## Membrane protein insertase YidC (yidC) in Vibrio cholerae

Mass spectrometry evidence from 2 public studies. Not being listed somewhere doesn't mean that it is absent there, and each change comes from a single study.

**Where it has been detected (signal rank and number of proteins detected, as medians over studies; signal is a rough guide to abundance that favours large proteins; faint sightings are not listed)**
cultured cells [no. 220 of 2200 (1 study)]

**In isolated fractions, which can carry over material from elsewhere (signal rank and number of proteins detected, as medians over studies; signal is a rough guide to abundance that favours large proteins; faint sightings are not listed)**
cultured cells, membranes [no. 180 of 1700 (1 study)]

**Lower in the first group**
Vibrio cholerae cells | rpoN knockout vs wild type | 1.3-fold (n=4)